## Mitochondrial carrier 2 (APZ42_022862), Daphnia magna [A0A164VWU1]

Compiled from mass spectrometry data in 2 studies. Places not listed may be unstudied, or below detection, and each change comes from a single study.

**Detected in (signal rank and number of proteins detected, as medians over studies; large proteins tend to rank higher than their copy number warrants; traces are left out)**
- whole organism	no. 1100 of 2300 (1 study)
- gut	no. 2300 of 5000 (1 study)
- whole body	no. 2400 of 4400 (1 study)